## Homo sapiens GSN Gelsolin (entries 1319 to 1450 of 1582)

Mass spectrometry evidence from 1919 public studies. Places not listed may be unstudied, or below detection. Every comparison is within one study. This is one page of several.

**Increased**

- human MHH-ES-1 Ewing sarcoma cells with doxycycline-inducible EWSR1-FLI1 shRNA; doxycycline-induced EWSR1-FLI1 knockdown vs untreated: 3.4x (n=3)
- human MM.1S multiple myeloma cells; YKL-06-102 (24 h) vs DMSO: 1.6x (n=2)
- human MM.1S multiple myeloma cells; E14 (1 µM, 18 h) vs DMSO: 2.2x (n=4)
- human MO3.13 oligodendroglial cell line; PMA (96 h) vs untreated: 1.6x (n=3)
- human MO3.13 oligodendroglial cell line; PMA vs untreated: 1.9x (n=3)
- human MOLM-13 acute myeloid leukemia cells; 0.5 µM decitabine vs untreated: 1.7x (n=4)
- human MOLM-14 acute myeloid leukemia cells; 100 nM crenolanib vs DMSO control: 1.3x (n=3)
- surface proteins of human monocyte-derived macrophages differentiated in culture from CD14+ blood monocytes; interleukin-4 (M2a polarisation) vs M-CSF-only control: 2.1x (n=2)
- in vitro polarized macrophages derived from blood monocytes of healthy donors; M1 polarization (LPS + IFN-gamma) vs M2 polarization (IL-4 + IL-13): 2.5x (n=3)
- primary human myotubes differentiated in culture from skeletal muscle myoblasts in serum-free medium; day 10 vs day 1 of differentiation, without IGF1: 2x (n=4)
- primary human myotubes differentiated in culture from skeletal muscle myoblasts in serum-free medium; day 10 vs day 1 of differentiation, with IGF1: 2.4x (n=4)
- human NB1 neuroblastoma cells; ALKAL2 with lorlatinib vs ALKAL2 alone, 24 h: 1.5x (n=2)
- neural progenitor cells differentiated from human induced pluripotent stem cells vs human induced pluripotent stem cells; neural progenitor cells vs pluripotent stem cells: 3.8x (n=6)
- 3D neural stem cell spheroids derived from human SBAD2 iPSCs by neural induction vs human SBAD2 induced pluripotent stem cells; day 21 neural stem cells vs day 0 iPSCs: 2.1x (n=5)
- hSYN1::dTomato-positive cells FACS-sorted from telencephalic organoids grown from human H9 dual reporter stem cells; day 120 vs day 40 in hSYN1::dTomato+ neurons: 1.7x (n=3)
- human OCI-Ly8 diffuse large B cell lymphoma cells; DOT1L inhibitor plus EZH2 inhibitor vs DMSO: 1.6x (n=4)
- human OE33 oesophageal adenocarcinoma cells; radioresistant OE33R vs parental radiosensitive OE33P: 1.8x (n=4)
- human high-grade serous ovarian cancer cells; BCL2 inhibitor (72 h) vs DMSO: 2x (n=3)
- human high-grade serous ovarian cancer cells; MEK inhibitor (72 h) vs DMSO: 2x (n=3)
- human PANC-1 pancreatic cancer cells; RMC-7977 (168 h) vs DMSO: 2x (n=3)
- formalin-fixed paraffin-embedded pancreas tissue from people; pancreatoblastoma vs normal: 1.5x (n=9)
- formalin-fixed paraffin-embedded pancreas tissue from people; pancreatic ductal adenocarcinoma vs normal: 4.1x (n=9)
- pancreatic cells differentiated in vitro from human embryonic stem cell line HUES8; day 59 duct-like organoids vs day 13 pancreatic progenitors: 1.9x (n=3)
- human PaTu-8902 pancreatic cancer cells; 500 nM brequinar (7 days) vs DMSO: 2.1x (n=3)
- human PaTu-8902 pancreatic cancer cells; 5 uM brequinar (7 days) vs DMSO: 3.1x (n=3)
- human PC3 cells; compound T (48 h) vs DMSO: 1.7x (n=3)
- human POE Ewing sarcoma cells with doxycycline-inducible EWSR1-FLI1 shRNA; doxycycline-induced EWSR1-FLI1 knockdown vs untreated: 1.5x (n=3)
- laser-microdissected cells from formalin-fixed prostate tissue of a patient with signet ring cell carcinoma; signet ring carcinoma cells vs non-cancerous epithelial cells: 3.1x (n=3)
- hemoglobin-depleted erythrocyte ghosts from human donor blood; blood frozen at -80 °C for 21 days vs fresh, ghosts: 3.4x (n=3)
- human ReNcell neural stem cells differentiated into neurons; day 3 vs day 0 of neuronal induction, 2D culture: 1.6x (n=2)
- human ReNcell neural stem cells differentiated into neurons; day 8 vs day 0 of neuronal induction, 2D culture: 2.4x (n=2)
- human ReNcell neural stem cells differentiated into neurons; day 18 vs day 0 of neuronal induction, 2D culture: 3x (n=2)
- human ReNcell neural stem cells differentiated into neurons; day 3 vs day 0 of neuronal induction, 3D culture: 1.5x (n=2); this study has 2 more such comparisons
- human RH-1 Ewing sarcoma cells with doxycycline-inducible EWSR1-FLI1 shRNA; doxycycline-induced EWSR1-FLI1 knockdown vs untreated: 1.8x (n=3)
- right ventricular myocardium of human hearts; HFrEF without right ventricular dysfunction vs non-failing donor hearts: 1.8x (n=10)
- right ventricular myocardium of human hearts; HFrEF with right ventricular dysfunction vs non-failing donor hearts: 2.5x (n=10)
- human RPE1 cells arrested in G1 with palbociclib; palbociclib 6 days vs 2 days: 2x (n=3)
- human RPE1 cells arrested in G1 with palbociclib; palbociclib alone (enlarged) vs palbociclib plus Torin1 for 6 days: 1.5x (n=3)
- human RPE-1 cell lysates; ADAMTS9 knockout vs wild type: 1.3x (n=4)
- human SEM B-cell acute lymphoblastic leukemia cells carrying an auxin-inducible degron on CTCF; CTCF degradation by IAA (48 h) vs untreated: 1.6x (n=3)
- human SH-SY5Y neuroblastoma cells; heterozygous USP7 knockout vs wild type, undifferentiated: 1.6x (n=3)
- human SH-SY5Y neuroblastoma cells; heterozygous USP7 knockout vs wild type, differentiated: 1.6x (n=3)
- human SH-SY5Y neuroblastoma cells; FT671 vs DMSO, undifferentiated: 1.7x (n=3)
- human SH-SY5Y neuroblastoma cells; retinoic acid then retinoic acid plus TPA in 10% FBS for 6 days vs undifferentiated: 2.5x (n=3)
- human SH-SY5Y neuroblastoma cells; retinoic acid then retinoic acid plus TPA in 3% FBS for 6 days vs undifferentiated: 2.1x (n=3)
- human SK-ES-1 Ewing sarcoma cells with doxycycline-inducible EWSR1-FLI1 shRNA; doxycycline-induced EWSR1-FLI1 knockdown vs untreated: 1.8x (n=3)
- human SK-HEP-1 hepatocellular carcinoma cells; 3D culture vs 2D culture: 2x (n=4)
- human SKOV3-IP1 ovarian cancer cells; 500 nM decitabine vs untreated: 1.6x (n=3)
- sputum of adults and adolescents; primary ciliary dyskinesia vs cystic fibrosis before therapy: 1.8x (n=29)
- human pluripotent stem cells differentiating into cerebral organoids; 4 days vs 0 min of differentiation: 1.4x (n=4)
- human SU-DHL-6 diffuse large B cell lymphoma cells; DOT1L inhibitor plus EZH2 inhibitor vs DMSO: 1.8x (n=4)
- human SUM159 breast cancer cells; MZ1-resistant vs parental: 7.4x (n=4)
- human SW1222 colorectal cancer cells; hypoxia vs normoxia, both at pH 7.4: 3x (n=3)
- human SW1222 colorectal cancer cells; hypoxia vs normoxia, both at pH 6.4: 2.5x (n=3)
- human SW480 colorectal cancer cells; miR-497-5p mimic vs negative control mimic: 1.5x (n=3)
- human TC-32 Ewing sarcoma cells with doxycycline-inducible EWSR1-FLI1 shRNA; doxycycline-induced EWSR1-FLI1 knockdown vs untreated: 1.6x (n=3)
- laser-microdissected grey matter of temporal cortex from human post-mortem brain; semantic dementia vs non-demented controls: 2.1x (n=22)
- human wild-type THP-1 cells; PMA (24 h) vs untreated: 2x (n=4)
- human CAPN2-knockout THP-1 cells; PMA (24 h) vs untreated, in CAPN2 knockout cells: 2.6x (n=4)
- PMA-differentiated human THP-1 macrophages vs human THP-1 cells; PMA-differentiated M0 macrophages vs undifferentiated THP-1 monocytes: 3x (n=3)
- human naive pluripotent stem cells differentiated in 2D culture toward trophectoderm; 2% DMSO vs N2B27 medium without DMSO: 3.4x
- human U1 promonocytic cells latently infected with HIV-1; prostratin vs untreated: 4.4x (n=3)
- human U1 promonocytic cells latently infected with HIV-1; DON plus prostratin vs untreated: 1.3x (n=3)
- human U251 glioblastoma cells under continuous temozolomide treatment; temozolomide for 3 days vs untreated: 1.8x (n=5)
- human U251 glioblastoma cells under continuous temozolomide treatment; temozolomide for 6 days vs untreated: 2.1x (n=5)
- human U251 glioblastoma cells under continuous temozolomide treatment; temozolomide for 10 days vs untreated: 1.9x (n=5)
- human U251 glioblastoma cells under continuous temozolomide treatment; temozolomide for 13 days vs untreated: 2.1x (n=5)
- human U2OS osteosarcoma cells; Nutlin-3a (24 h) vs DMSO, in parental cells: 2.1x (n=10)
- human U2OS osteosarcoma cells; Nutlin-3a (24 h) vs DMSO, in RFX7 knock-out cells: 1.9x (n=10)
- chromatin fraction of human U2OS cells; H2O2 (20 min) vs untreated: 1.9x (n=4)
- chromatin fraction of human U2OS cells; H2O2 (60 min) vs untreated: 1.7x (n=4)
- human U937 promonocytic cells; prostratin vs untreated: 1.6x (n=3)
- human U937 promonocytic cells; DON plus prostratin vs untreated: 1.4x (n=3)
- urine of adult people; CKD stage 3 vs healthy controls: 3.3x (n=6)
- urine of adult people; CKD stage 5 vs healthy controls: 5.3x (n=6)
- urine of adult people; CKD stage 5 vs CKD stage 1: 3.8x (n=9)
- urine of people in living kidney transplantation; recipients 4 weeks after transplantation vs donors before transplantation: 4.3x (n=23)
- urine of people in living kidney transplantation; recipients 1 year after transplantation vs donors before transplantation: 5x (n=4)
- tissue-engineered human veins; reconditioning with whole blood vs decellularized: 2x (n=15)
- human WaGa Merkel cell carcinoma cells; TA shRNA knockdown vs no knockdown, both with doxycycline for 9 days: 2.4x (n=3)
- human WaGa Merkel cell carcinoma cells; TA shRNA knockdown vs wild type (10 days): 1.7x (n=3)
- secreted proteins in culture medium of human WI-26 fibroblasts; GRASP55 knockout vs wild type: 1.5x (n=4)

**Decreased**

- human 22Rv1 prostate cancer cells vs human RWPE-1 benign prostate epithelial cells; 22Rv1 prostate cancer cells vs benign RWPE-1 cells, both in MEM: 22x (n=3)
- human A375 melanoma cells; CR-1-31-B (10 nM, 36 h) vs DMSO: 1.5x (n=4)
- BRAF-inhibitor-resistant human A375R melanoma cells selected with PLX4032 vs human A375 melanoma cells; BRAF-inhibitor-resistant A375R vs parental A375, both DMSO-treated: 2.4x (n=4)
- primary human brain astrocytes cultured from healthy cortical tissue; SARS-CoV-2 infection vs mock: 1.5x (n=3)
- primary human brain astrocytes cultured from healthy cortical tissue; HIV-1 and SARS-CoV-2 co-infection vs mock: 1.9x (n=3)
- primary B cells isolated from human peripheral blood and cultured; EBV infection (2 days) vs uninfected: 1.5x (n=3)
- primary B cells isolated from human peripheral blood and cultured; EBV infection (4 days) vs uninfected: 3.1x (n=3)
- primary B cells isolated from human peripheral blood and cultured; EBV infection (7 days) vs uninfected: 2.5x (n=3)
- Top14 abundant-protein-depleted blood plasma from adult humans; COVID-19 pneumonia vs healthy donors: 1.7x (n=10)
- blood plasma of children; MIS-C acute stage vs febrile viral infection: 1.8x (n=16)
- blood plasma of adult humans depleted of 14 abundant proteins; dilated cardiomyopathy vs healthy controls: 1.8x (n=25)
- blood plasma from adult human patients with a rare dermatological genetic disease vs blood plasma from adult human control patients; rare dermatological genetic disease patients vs control patients: 1.9x (n=5)
- large extracellular vesicles isolated from blood plasma of healthy adults; 7 days storage vs immediate processing, citrate tube: 2.3x (n=3)
- blood plasma of women with a live birth after infertility; third trimester vs first trimester, unassisted conception: 2.5x (n=4)
- blood plasma of adult humans; subacute spinal cord injury vs uninjured: 1.7x (n=15)
- abundant-protein-depleted serum from human adults; cholangiocarcinoma vs normal: 1.5x (n=10)
- high-abundance-protein-depleted serum from adult humans; COVID-19 patients vs healthy controls: 1.9x (n=7)
- serum from human adults; ARDS vs healthy controls: 2.7x (n=5)
- serum from human adults; ventilator-associated pneumonia vs healthy controls: 2.7x (n=4)
- primary human brain microvascular endothelial cells grown in culture; 50 µM morphine (24 h) vs untreated: 1.6x (n=3)
- human C3A hepatocellular carcinoma cells; 3D culture vs 2D culture: 2x (n=3)
- human Caki-1 clear cell renal carcinoma cells; ERRα shRNA knockdown vs control shRNA: 1.5x (n=3)
- human Calu-3 lung adenocarcinoma cells; ancestral SARS-CoV-2 (7 days) vs not infected: 1.4x (n=3)
- human Calu-3 lung adenocarcinoma cells; alpha variant SARS-CoV-2 (7 days) vs not infected: 1.5x (n=3)
- brain microvessels isolated from post-mortem human cortex; development group (neonates and infants) vs children and adults: 1.9x (n=10)
- cerebrospinal fluid from human donors; 1% blood spike-in vs no blood: 1.7x (n=4)
- formalin-fixed paraffin-embedded tissue from colorectal cancer patients; primary colorectal cancer tumour vs normal colon tissue: 1.6x (n=16)
- colorectal adenocarcinoma tissue of colorectal cancer patients vs colonic mucosa of colorectal cancer patients; colorectal adenocarcinoma vs matched benign colonic mucosa: 1.5x (n=15)
- cortical neurons differentiated from human induced pluripotent stem cells vs neural progenitor cells differentiated from human induced pluripotent stem cells; neurons vs neural progenitor cells: 4.9x (n=6)
- 10-week cortical organoids differentiated from human induced pluripotent stem cells vs human induced pluripotent stem cells (UCLiOO017-A-1 line); cortical organoids (IDMA medium) vs undifferentiated iPSCs: 1.8x (n=3)
- conditioned medium of human H1299 leader subpopulation cells vs conditioned medium of human H1299 follower subpopulation cells; leader vs follower subpopulation: 4.2x (n=4)
- human neural stem cells differentiated in culture for 14 days vs human neural stem cells in culture; 14 days of differentiation (PBS) vs undifferentiated: 2.5x (n=3)
- adipocytes differentiated in culture from stromal vascular fraction cells of human subcutaneous adipose tissue; rosiglitazone vs solvent control: 1.5x (n=7)
- human gingival fibroblasts cultured in vitro; HSV-1 infection 48 h vs 0 h: 2.5x (n=3)
- human gingival fibroblasts cultured in vitro; HSV-1 infection 72 h vs 0 h: 2x (n=3)
- human HCT116 colorectal cancer cells; BRG1 knockout after 8 months vs early time point: 1.7x (n=2)
- 3D spheroids of primary human hepatocytes; serum-free substitute vs fetal bovine serum at seeding, 2 weeks culture: 1.8x (n=4)
- 3D spheroids of primary human hepatocytes; serum-free substitute vs fetal bovine serum at seeding, 3 weeks culture: 2.1x (n=4)
- human HFF-1 foreskin fibroblasts; HCMV infection (72 h) vs mock, in wild-type cells: 1.9x (n=4)
- human HFF-1 foreskin fibroblasts; HCMV infection (72 h) vs mock, in ZAP knockout cells: 1.9x (n=4)
- human HFFF-TERT fibroblasts; MG132 (from 2 h after infection) vs no MG132, in vaccinia virus infection at 12 h: 1.3x (n=3)
- human HT-1080 cells; NCGC-6782 (1 µM, 24 h) vs DMSO: 1.7x (n=4)
- secretome (conditioned medium) of human Huh-7 cells; 5 uM alpha-amanitin (24 h) vs DMSO control: 1.6x (n=2)
- human iPSC-derived cells carrying doxycycline-inducible NGN2, cultured feeder-free; day 14 of neuronal induction vs undifferentiated iPSCs: 1.5x (n=3)
- human induced pluripotent stem cells 201B7 vs human dermal fibroblasts HDF1388 in culture; iPSC 201B7 vs parental dermal fibroblasts: quantified only in Fibroblasts (n=3)
- infrarenal abdominal aorta tissue from human adults; aneurysm tissue without thrombus vs control aorta: 1.7x (n=5)
- laser-microdissected inner epidermis (excluding stratum corneum) of human skin biopsies; lesional psoriasis skin vs healthy control skin: 1.5x (n=8)
- human KOLF2.1J iPSCs differentiated into neurons in culture; day 10 of neuronal differentiation vs undifferentiated iPSCs: 1.9x (n=5)
- human KOLF2.1J iPSCs differentiated into neurons in culture; day 14 of neuronal differentiation vs undifferentiated iPSCs: 2.6x (n=5)
- human KOLF2.1J iPSCs differentiated into neurons in culture; day 21 of neuronal differentiation vs undifferentiated iPSCs: 3.4x (n=5)